# Large ribosomal subunit protein uL23 (rplW), Francisella tularensis

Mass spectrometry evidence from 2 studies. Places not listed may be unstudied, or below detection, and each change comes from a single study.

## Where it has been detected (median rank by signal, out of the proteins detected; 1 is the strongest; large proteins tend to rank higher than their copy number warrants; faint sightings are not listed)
* cultured cells; no. 110 of 1300 (1 study)

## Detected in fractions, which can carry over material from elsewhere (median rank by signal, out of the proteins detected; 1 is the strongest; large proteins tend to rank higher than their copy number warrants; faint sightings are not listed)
* cultured cells, membranes; no. 58 of 1100 (1 study)

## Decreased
* membrane-enriched fraction of Francisella tularensis subsp. novicida U112 cultures; lpxD1 null mutant vs wild type, both at 21 °C: 1.8x (n=3)
* membrane-enriched fraction of Francisella tularensis subsp. novicida U112 cultures; lpxD1 null mutant vs wild type, both at 25 °C: 1.5x (n=3)